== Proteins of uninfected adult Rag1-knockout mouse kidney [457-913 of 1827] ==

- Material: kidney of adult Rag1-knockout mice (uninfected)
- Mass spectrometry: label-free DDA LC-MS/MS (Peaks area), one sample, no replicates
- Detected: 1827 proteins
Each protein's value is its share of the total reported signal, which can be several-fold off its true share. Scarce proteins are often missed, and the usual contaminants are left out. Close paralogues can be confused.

gene,amount (ppm)
Pabpc1,290
H1-2,280
Cct8,280
Fasn,280
Rps16,280
Acad8,280
Ndufb3,280
Ddah1,280
Hacl1,280
Cryab,280
Rac1,270
Rab14,270
Rps20,270
Slc25a11,270
Ugt1a2,270
Rpl27,270
Crat,260
Gstm2,260
Aqp1,260
Folh1,260
Ndufc2,260
Ahcyl2,260
Gpx3,260
Spr,260
Rps9,260
Rps14,260
Cda,260
Xpnpep1,250
Auh,250
Acat2,250
Aspa,250
Cyb5b,250
Hibch,250
Ndufs7,250
Letm1,250
Acad9,250
Acot2,250
Psma1,240
Myo6,240
Bckdha,240
Pls3,240
Tpp1,240
Rps7,240
Ube2n,240
Stip1,240
Psma5,240
Csad,240
St13,230
Septin2,230
Chchd3,230
Cct3,230
Mif,230
Adhfe1,230
Psmb1,230
Arf1,230
Arf3,230
Ywhab,230
Cct7,230
Atp6v1d,230
Uqcrb,230
Aldh3a2,230
Actn1,230
Nccrp1,230
Dars1,230
Tns1,230
Sqor,220
Acaa1a,220
Atp5me,220
Rps15,220
Slc4a1,220
Arpc4,220
Myh11,220
Glul,210
Clic1,210
Serpinc1,210
Dbi,210
Ndufb4,210
Tfam,210
Scin,210
Fga,210
Rpl18,210
Gclc,210
Hykk,210
Rpl35,200
Apmap,200
Anxa4,200
Set,200
Dpep1,200
Ehd1,200
Slc6a19,200
Hint1,200
Rps25,200
S100g,200
Npm1,200
Npl,200
Isoc2a,200
Ugt1a7,200
Ddost,190
Atp6v0a4,190
Acot13,190
Agxt2,190
Shmt1,190
Serpina1d,190
Serpina3k,190
Lta4h,190
Pgd,190
Qprt,190
Tpmt,190
Nit2,190
Cct4,190
Ckmt1,190
Nqo1,180
Gdi1,180
Ak2,180
Acadsb,180
Ptbp1,180
Dstn,180
Hmgb2,180
Hspa1a,180
Hspa1b,180
Ces1c,180
Ddc,180
Ddx5,180
Sfpq,180
Rbbp9,180
Pnp,180
Coasy,180
Crot,180
Psma3,180
Gstm5,180
Samm50,180
Snx3,180
Erlin2,180
Gstt3,170
Blvra,170
Cmbl,170
Cct5,170
Ap2m1,170
Mtch2,170
Rnh1,170
Pdia6,170
Cap1,170
Ddx1,170
Txnrd1,170
Cox5a,170
Rpn2,170
Miox,170
Rpl8,170
Atp2a2,170
Fahd1,170
Capzb,170
Ilk,160
Ndufb7,160
Bcap31,160
Echdc3,160
Rpl31,160
Rab1b,160
Rhoa,160
Rpl12,160
Uroc1,160
Glyctk,160
Rps8,160
Acsm5,160
Rplp0,160
Clic4,160
Slc3a1,160
Snx2,160
Nono,160
Gpd2,160
Fahd2a,160
Rpl38,160
Hoga1,160
Apoe,160
Itih4,160
Rps11,150
Psma6,150
Sec22b,150
Ddx3x,150
Uap1l1,150
Hnrnpab,150
Tmt1b,150
Ptgr2,150
Atp6v1c1,150
Lcp1,150
Ppa1,150
Vdac3,150
Srsf1,150
Ap2a2,150
Serpinh1,150
Sult1c2,150
Hint2,150
Usp5,150
Iah1,150
Serpina1b,150
Acot4,150
Rpl27a,150
Rtcb,150
Ctsb,150
Atad3a,150
Arpc2,150
Entpd5,150
Plpbp,150
Ndufb5,140
Cct2,140
Hnrnpl,140
Srsf2,140
Snd1,140
Eif4a1,140
Psmb6,140
Nme1,140
Glo1,140
Naxe,140
Gcat,140
Ndufs8,140
Hyou1,140
Eci3,140
Mtx2,140
Cyp2j5,140
Rab2a,140
Ank3,140
Cbr4,140
Aadac,140
Hdgf,140
Psmb2,140
Opa1,140
Lmnb2,140
Sod1,130
Gpx4,130
Ctsa,130
Psmd2,130
Acp6,130
Ndufb11,130
Hnrnpa1,130
Nfs1,130
Atp6v0d1,130
Acad10,130
Ugp2,130
Sars,130
Sars1,130
Psma2,130
Ak1,130
Rack1,130
Copa,130
Suox,130
Fhl1,130
Tgm2,130
Hsd17b8,130
H2-Ke6,130
Rps6,130
Ppp2r1a,120
Rpsa,120
Arsb,120
Clpp,120
Eif3a,120
Nars1,120
Lyplal1,120
Rps26,120
Rpl36,120
Cyb5a,120
Pa2g4,120
Bhmt,120
Cdc42,120
Lgmn,120
Rtn3,120
Bmp8a,120
Atp5mk,120
Psmc1,120
Ugdh,120
Gm3550,120
Lmnb1,120
Rpl29,120
Gm17669,120
Retsat,120
Tcp1,120
Eef1b2,120
Eef1b,120
Gm5093,120
Rpl11,120
Gm10036,120
Ndufa5,110
Ywhag,110
Sptan1,110
Rpl19,110
Fam151a,110
Myo1c,110
Pdcd6ip,110
Naca,110
Slc12a3,110
Rab10,110
Rps23,110
Ctnnd1,110
Cyb5r3,110
Arf4,110
Psmc3,110
Acot9,110
Cand1,110
Pura,110
Col14a1,110
Rpl15,110
Ctnnb1,110
Psmb4,110
Vps29,110
Fermt2,110
Pbld1,110
Vps35,110
Gnb2,110
Rps28,110
Hp1bp3,110
Kng1,100
Enpp3,100
Bsg,100
Hnrnpk,100
Slc22a19,100
Cp,100
Echdc2,100
Ddx39b,100
Snx1,100
Rpl32,100
Sugct,100
Bpgm,100
Cltrn,100
Rps15a,100
Paics,100
Cyp2d26,100
Clta,100
Ndufv2,100
Psma4,100
Lactb,100
Lrba,99
Ca1,99
Rps12,99
Ndufb6,98
Lypla1,98
Prxl2a,98
Fam213a,98
Ywhah,98
Ranbp1,97
Lman1,97
Pitpna,97
Rps5,97
Anp32a,96
Rpl34,96
Gm20431,96
Ube2v1,96
Gls,95
Ndufa11,95
Tpt1,95
Ube2l3,94
Eprs1,94
Capn2,94
Mat2a,94
Pcbp1,93
Mettl7a1,93
Vat1,93
Kif5b,93
Acsf2,92
Acta2,92
Cox7a2,92
Ywhaq,92
Add1,92
Copb1,91
Tpm2,91
Dhfr,90
Slc22a8,90
Pdhx,90
Pip4k2c,90
Rpl35a,90
Hagh,89
Fmo2,89
Sri,89
Ap2b1,88
Add3,87
Alad,87
Septin11,87
Sept11,87
Scrn2,87
Eea1,86
Atp6v1b1,85
Srsf3,85
Erp44,85
Iqgap2,85
Gfm1,85
Clint1,84
Gsr,84
Picalm,84
Arpc1a,83
Anxa11,83
Snx6,83
Slc23a1,83
Slc22a2,83
Cyp51a1,83
Gk,82
Get3,82
Ces1f,82
Parva,82
Hspa4,82
Dnaja3,81
Bcam,81
Rpl10,80
Hsd11b2,80
Fxyd2,80
Pklr,80
Psmd11,80
Itga6,79
Ctsh,79
Rpl26,79
Gclm,78
Tmed2,78
Rpl9,77
Afg3l2,76
Slc25a20,76
Krt18,76
Csrp2,76
Sephs2,76
Ap1b1,76
Epb41l3,76
Pfkp,76
Rpl39,76
Npepps,76
Akr1e2,76
Acad12,76
Nap1l1,76
Acox3,75
Rps17,75
Hdhd2,75
Itga1,74
Hmgcs2,74
Mettl26,74
Nsf,74
Ehd3,74
Apool,73
Mpv17l,73
Txnl1,73
Capza2,72
Ralb,72
Dhx9,72
Mtx1,72
Rps10,72
Lpp,72
Gnpda1,71
Erp29,71
Rab1a,71
Scly,71
Serpinb6a,71
Clic5,71
Sub1,71
Serpinb6,71
Vnn1,71
Tagln,70
Fech,70
Caprin1,70
Pgls,69
Psme1,69
Dhrs1,69
Psmd7,68
Hnrnpf,68
Rdh16,67